CG8414 (Polynucleotide 5'-hydroxyl-kinase NOL9), Drosophila melanogaster [A1ZA92]

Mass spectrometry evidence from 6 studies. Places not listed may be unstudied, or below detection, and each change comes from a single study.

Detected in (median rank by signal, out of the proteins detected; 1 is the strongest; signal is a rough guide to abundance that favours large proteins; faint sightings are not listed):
- S2R+ cells [no. 1600 of 4200 (1 study)]
- prepupa [no. 4700 of 6900 (1 study)]

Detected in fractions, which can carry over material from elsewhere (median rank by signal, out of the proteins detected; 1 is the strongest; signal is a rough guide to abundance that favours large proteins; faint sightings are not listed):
- L2-4 cells, final pellet [no. 480 of 3300 (1 study)]
- embryo, nuclear matrix [no. 340 of 1300 (1 study)]

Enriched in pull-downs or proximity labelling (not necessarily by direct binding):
- cytosolic V5-TurboID vs lacZ without TurboID [NeutrAvidin pull-downs of biotinylated proteins from fat body of Drosophila melanogaster larvae 6 h after wing imaginal disc ablation]: 44-fold (n=3)
- cytosolic V5-TurboID vs lacZ without TurboID [NeutrAvidin pull-downs of biotinylated proteins from fat body of Drosophila melanogaster larvae 0 h after wing imaginal disc ablation]: 14-fold (n=3)
- cytosolic V5-TurboID vs lacZ without TurboID [NeutrAvidin pull-downs of biotinylated proteins from fat body of non-ablated Drosophila melanogaster larvae, sampled at the 0 h time point]: 14-fold (n=3)
- H2A.Z-FlagHA pull-down vs control pull-down [anti-FLAG pull-downs from Drosophila melanogaster ovaries]: quantified only in H2A.Z bait (n=3)